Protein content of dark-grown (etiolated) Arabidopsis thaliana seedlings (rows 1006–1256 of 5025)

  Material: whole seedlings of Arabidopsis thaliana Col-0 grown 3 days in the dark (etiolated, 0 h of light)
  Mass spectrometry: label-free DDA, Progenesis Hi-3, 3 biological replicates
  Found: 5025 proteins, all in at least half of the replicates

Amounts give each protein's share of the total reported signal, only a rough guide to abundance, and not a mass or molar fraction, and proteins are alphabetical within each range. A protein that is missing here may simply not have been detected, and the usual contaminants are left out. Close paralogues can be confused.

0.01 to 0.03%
4CL1 (4-coumarate--CoA ligase 1); ABCB4/ABCB21/ABCB3/… (ABC transporter B family member 4); ABCF4 (ABC transporter F family member 4); accD (Acetyl-coenzyme A carboxylase carboxyl transferase subunit beta, chloroplastic); ACO2 (Aconitate hydratase 2, mitochondrial); ACS (Acetyl-coenzyme A synthetase, chloroplastic/glyoxysomal); AGD8 (Probable ADP-ribosylation factor GTPase-activating protein AGD8); AIG2LB (AIG2-like protein B); AIP1-2/AIP1-1 (Actin-interacting protein 1-2); ALDH10A9 (Aminoaldehyde dehydrogenase ALDH10A9, peroxisomal); ALY2 (THO complex subunit 4B); ARF3 (ADP-ribosylation factor 3); At1g04430 (Probable methyltransferase PMT8); At1g12230 (transaldolase); At1g14650 (Probable splicing factor 3A subunit 1); At1g17220 (Translation initiation factor IF-2, chloroplastic); AT1G20225.1.
At1g20970 (Calponin-like domain protein); At1g24050 (At1g24050/T23E23_11); At1g26550 (Peptidyl-prolyl cis-trans isomerase); At1g29850 (Uncharacterized protein); At1g32710 (Putative cytochrome c oxidase subunit 6b-like); At1g51060/At4g27230/RAT5 (Probable histone H2A.1); At1g60420 (Probable nucleoredoxin 1); At1g65010 (Putative WEB family protein At1g65010, chloroplastic); At1g65090 (Nucleolin); At1g66070 (Eukaryotic translation initiation factor 3 subunit J); At1g70730 (Probable phosphoglucomutase, cytoplasmic 2); At1g72550 (Phenylalanine--tRNA ligase beta subunit, cytoplasmic); At1g76810 (Translation initiation factor IF-2 like protein); At1g78040 (Pollen Ole e 1 allergen and extensin family protein); At1g78150 ((thale cress) hypothetical protein); At1g78830 (EP1-like glycoprotein 2); At1g79010 (NADH dehydrogenase [ubiquinone] iron-sulfur protein 8-A, mitochondrial).
AT2G17240.1; At2g18110 (Elongation factor 1-delta 2); At2g20360 (NADH dehydrogenase [ubiquinone] 1 alpha subcomplex subunit 9, mitochondrial); At2g28680 (Cupin type-1 domain-containing protein); AT2G37620.1; At2g39960 (Signal peptidase complex subunit 2); At2g40600 (Appr-1-p processing enzyme family protein); At2g40660 (Nucleic acid-binding, OB-fold-like protein); At2g47380/At3g62400 (Probable cytochrome c oxidase subunit 5C-1); At2g47780 (REF/SRPP-like protein At2g47780); At3g02880 (Probable inactive receptor kinase At3g02880); At3g04780 (PITH domain-containing protein At3g04780); AT3G09980.1; At3g16190 (Probable inactive nicotinamidase At3g16190); At3g16850 (Pectin lyase-like superfamily protein); At3g17020 (AT3g17020/K14A17_14); At3g20370 (TRAF-like family protein).
At3g44330 (Nicalin); At3g48140 ((thale cress) hypothetical protein); At3g49470 (Nascent polypeptide-associated complex subunit alpha-like protein 2); AT3G52230.1; At3g53970 (Probable proteasome inhibitor); At3g55410 (2-oxoglutarate dehydrogenase, E1 subunit-like protein); At3g58450 ((thale cress) hypothetical protein); At3g59980 ((thale cress) hypothetical protein); At3g60450 (Phosphoglycerate mutase family protein); At3g62920 ((thale cress) hypothetical protein); At4g02530 (Thylakoid lumenal 16.5 kDa protein, chloroplastic); At4g08520 (Coatomer subunit zeta-3); At4g13780 (Methionine--tRNA ligase, cytoplasmic); At4g14360 (Probable methyltransferase PMT3); AT4G17100.1; At4g19880 (Uncharacterized protein At4g19880); At4g26390 (Probable pyruvate kinase, cytosolic isozyme).
At4g27530 ((thale cress) hypothetical protein); AT4G29260.1; At4g33640 (Costars family protein At4g33640); At4g33740 (Myb-like protein X); At4g38220 (N-acyl-aliphatic-L-amino acid amidohydrolase); At4g39860 (DUF4057 domain-containing protein); At5g02050 (At5g02050); At5g03660 (Uncharacterized protein); At5g04420 (Acyl-CoA-binding domain-containing protein); At5g07830 (Heparanase-like protein 1); AT5G08060.1; At5g11560 (ER membrane protein complex subunit 1); At5g12950 (Proline-tRNA ligase (DUF1680)); At5g13980 (Probable alpha-mannosidase At5g13980); At5g17530 (phosphoglucomutase (alpha-D-glucose-1,6-bisphosphate-dependent)); At5g19140 ((thale cress) hypothetical protein); At5g34940 (Heparanase-like protein 3).
AT5G41970.1; At5g58330 (Malate dehydrogenase [NADP], chloroplastic); At5g61510 (Probable quinone oxidoreductase); ATPC (ATP synthase subunit gamma, mitochondrial); BDX (Protein BIIDXI); BGLU44/BGLU43 (Beta-glucosidase 44); BIG5 (Brefeldin A-inhibited guanine nucleotide-exchange protein 5); BXL2 (Probable beta-D-xylosidase 2); BXL6 (Probable beta-D-xylosidase 6); BXL7 (Probable beta-D-xylosidase 7); CAD1 (Probable cinnamyl alcohol dehydrogenase 1); CB5-A (Cytochrome b5 isoform A); CBL2 (Calcineurin B-like protein 2); CBR2 (NADH-cytochrome b5 reductase-like protein); CCT4 (T-complex protein 1 subunit delta); CCT5 (T-complex protein 1 subunit epsilon); CFBP1 (Fructose-1,6-bisphosphatase 1, chloroplastic).
CGR2 (Probable pectin methylesterase CGR2); CGS1 (Cystathionine gamma-synthase 1, chloroplastic); CIB22 (NADH dehydrogenase [ubiquinone] 1 beta subcomplex subunit 9); CINV1/CINV2/INVD/… (Alkaline/neutral invertase CINV1); CLPT1 (ATP-dependent Clp protease ATP-binding subunit CLPT1, chloroplastic); CML20 (Probable calcium-binding protein CML20); COX5B-2 (Cytochrome c oxidase subunit 5b-2, mitochondrial); CPEFG (Elongation factor G, chloroplastic); CYOP (Probable cytosolic oligopeptidase A); DAPB1/DAPB2 (4-hydroxy-tetrahydrodipicolinate reductase 1, chloroplastic); DCD (Bifunctional D-cysteine desulfhydrase/1-aminocyclopropane-1-carboxylate deaminase, mitochondrial); DHAD (Dihydroxy-acid dehydratase, chloroplastic); DIR6 (Dirigent protein 6); ECHIA (Probable enoyl-CoA hydratase 1, peroxisomal); ECP63 (Late embryogenesis abundant protein ECP63); EIF4B3 (Eukaryotic translation initiation factor 4B3); EPSIN1 (Clathrin interactor EPSIN 1).
ERDJ3B (DnaJ protein ERDJ3B); EXL2 (Protein EXORDIUM-like 2); FAHD1/FAHD2 (Oxaloacetate tautomerase FAHD1, mitochondrial); FAX3 (Protein FATTY ACID EXPORT 3, chloroplastic); FER3 (Ferritin-3, chloroplastic); FER4 (Ferritin-4, chloroplastic); FIGL1 (ATPase family AAA domain-containing protein FIGL1); FKBP15-2 (Peptidyl-prolyl cis-trans isomerase FKBP15-2); FKBP16-3 (Peptidyl-prolyl cis-trans isomerase FKBP16-3, chloroplastic); FPS1 (Farnesyl pyrophosphate synthase 1, mitochondrial); FTSH5 (ATP-dependent zinc metalloprotease FTSH 5, chloroplastic); GAPA2 (Glyceraldehyde-3-phosphate dehydrogenase GAPA2, chloroplastic); GET3A (ATPase GET3A); GLCNAC1PUT1 (UDP-N-acetylglucosamine diphosphorylase 1); GLO1 (Glycolate oxidase 1); GLU1 (Ferredoxin-dependent glutamate synthase 1, chloroplastic/mitochondrial); HEMB1 (Delta-aminolevulinic acid dehydratase 1, chloroplastic).
HEME2 (Uroporphyrinogen decarboxylase 2, chloroplastic); HIR2 (Hypersensitive-induced response protein 2); HISN3 (1-(5-phosphoribosyl)-5-[(5-phosphoribosylamino)methylideneamino] imidazole-4-carboxamide isomerase HISN3, chloroplastic); HIT4 (Protein HEAT INTOLERANT 4); HPR (Glycerate dehydrogenase HPR, peroxisomal); HXK1 (Hexokinase-1); IDH1 (Isocitrate dehydrogenase [NAD] regulatory subunit 1, mitochondrial); IMDH3 (3-isopropylmalate dehydrogenase 3, chloroplastic); IMPA4 (Importin subunit alpha-4); KPNB1 (Importin subunit beta-1); KTI4 (Kunitz trypsin inhibitor 4); LACS4/LACS5 (Long chain acyl-CoA synthetase 4); LHCA3 (Photosystem I chlorophyll a/b-binding protein 3-1, chloroplastic); LHCB1.3 (Chlorophyll a-b binding protein 1, chloroplastic); LIL3.1 (Light-harvesting complex-like protein 3 isotype 1, chloroplastic); MLP34/MLP31 (MLP-like protein 34); MLP423 (MLP-like protein 423).
MPH1 (Protein MAINTENANCE OF PSII UNDER HIGH LIGHT 1); MVP1 (Inactive GDSL esterase/lipase-like protein 25); NAD-ME2 (NAD-dependent malic enzyme 2, mitochondrial); NCL (Sodium/calcium exchanger NCL); NLP3 (Omega-amidase, chloroplastic); NUP50A (Nuclear pore complex protein NUP50A); OASB (Cysteine synthase, chloroplastic/chromoplastic); OEP162 (Outer envelope pore protein 16-2, chloroplastic); ORP3B (Oxysterol-binding protein-related protein 3B); OSCA3.1 (Hyperosmolality-gated Ca2+ permeable channel 3.1); OTC (Ornithine transcarbamylase, chloroplastic); P4H2 (Prolyl 4-hydroxylase 2); PAE11 (Pectin acetylesterase 11); PAE2 (Proteasome subunit alpha type-5-B); PAE7 (Pectin acetylesterase 7); PBC1 (Proteasome subunit beta type-3-A); PBD2 (Proteasome subunit beta type-2-B).
PCNA2 (Proliferating cell nuclear antigen 2); PDX13 (Pyridoxal 5'-phosphate synthase subunit PDX1.3); PER16 (Peroxidase 16); PER32 (Peroxidase 32); PER39 (Peroxidase 39); PGD1 (6-phosphogluconate dehydrogenase, decarboxylating 1, chloroplastic); PHS1 (Alpha-glucan phosphorylase 1); PKP2 (Plastidial pyruvate kinase 2); PME1 (Pectinesterase 1); PPC2 (Phosphoenolpyruvate carboxylase 2); PSAE2 (Photosystem I reaction center subunit IV B, chloroplastic); PSL4 (Glucosidase 2 subunit beta); RABA2C (Ras-related protein RABA2c); RABD2C (Ras-related protein RABD2c); RABE1D (Ras-related protein RABE1d); RAD23C (Ubiquitin receptor RAD23c); RBG3 (Glycine-rich RNA-binding protein 3, mitochondrial).
RBG4 (Glycine-rich RNA-binding protein 4, mitochondrial); RBP45C (Polyadenylate-binding protein RBP45C); RBP47A (Polyadenylate-binding protein RBP47A); RGP5 (Probable UDP-arabinopyranose mutase 5); RHM1 (Trifunctional UDP-glucose 4,6-dehydratase/UDP-4-keto-6-deoxy-D-glucose 3,5-epimerase/UDP-4-keto-L-rhamnose-reductase RHM1); RPL11 (Large ribosomal subunit protein uL11c); RPL12C (Large ribosomal subunit protein uL11x); rpl14 (Large ribosomal subunit protein uL14c); RPL14A (Large ribosomal subunit protein eL14z); RPL18B (Large ribosomal subunit protein eL18y); RPL21A (Large ribosomal subunit protein eL21z/eL21y); RPL24 (Large ribosomal subunit protein uL24c); RPL29 (Large ribosomal subunit protein uL29c); RPL31 (Large ribosomal subunit protein bL31c); RPL32A (Large ribosomal subunit protein eL32z); RPL4 (Large ribosomal subunit protein uL4c); RPL6 (Large ribosomal subunit protein uL6c).
RPL9 (Large ribosomal subunit protein bL9c); RPN13 (26S proteasome regulatory subunit RPN13); RPN2A (26S proteasome non-ATPase regulatory subunit 1 homolog A); RPN3A (26S proteasome non-ATPase regulatory subunit 3 homolog A); RPN8B (26S proteasome non-ATPase regulatory subunit 7 homolog B); RPP0C (Large ribosomal subunit protein uL10x); RPP2D (Large ribosomal subunit protein P2w); RPS13B (Small ribosomal subunit protein uS15y); RPS15A (Small ribosomal subunit protein uS19u); RPS28C (Small ribosomal subunit protein eS28x); SCPL20/SCPL21 (Serine carboxypeptidase-like 20); SCPL49 (Serine carboxypeptidase-like 49); SDH2-1 (Succinate dehydrogenase [ubiquinone] iron-sulfur subunit 1, mitochondrial); SEC13A (Protein transport protein SEC13 homolog A); SEC13B (Protein transport protein SEC13 homolog B); SMP1 (SEED MATURATION PROTEIN 1); SNX2A (Sorting nexin 2A).
SOT16 (Cytosolic sulfotransferase 16); SUN1 (SUN domain-containing protein 1); SYNC1 (Asparagine--tRNA ligase, cytoplasmic 1); SYP132 (Syntaxin-132); SYP71 (Syntaxin-71); THFS (Formate--tetrahydrofolate ligase); TIC110 (Protein TIC110, chloroplastic); TIF3D1 (Eukaryotic translation initiation factor 3 subunit D); TIF3E1 (Eukaryotic translation initiation factor 3 subunit E); TIF3I1 (Eukaryotic translation initiation factor 3 subunit I); TIM9 (Mitochondrial import inner membrane translocase subunit TIM9); TL29 (Thylakoid lumenal 29 kDa protein, chloroplastic); TOL1 (TOM1-like protein 1); TOM20-2 (Mitochondrial import receptor subunit TOM20-2); TOM9-2 (Mitochondrial import receptor subunit TOM9-2); TRM112A (Multifunctional methyltransferase subunit TRM112 homolog A); TRX2 (Thioredoxin H2).
TUBB8 (Tubulin beta-8 chain); U2A' (U2 small nuclear ribonucleoprotein A'); UBP6 (Ubiquitin carboxyl-terminal hydrolase 6); UGE1 (Bifunctional UDP-glucose 4-epimerase and UDP-xylose 4-epimerase 1); UKL4 (Uridine kinase-like protein 4); VCS (Enhancer of mRNA-decapping protein 4); VHA-a3 (V-type proton ATPase subunit a3); VHA-D (V-type proton ATPase subunit D); VHA-d1 (V-type proton ATPase subunit d1); VHA-F (V-type proton ATPase subunit F); WDL4 (Protein WVD2-like 4); XTH8 (Probable xyloglucan endotransglucosylase/hydrolase protein 8); Y3IP1 (Ycf3-interacting protein 1, chloroplastic).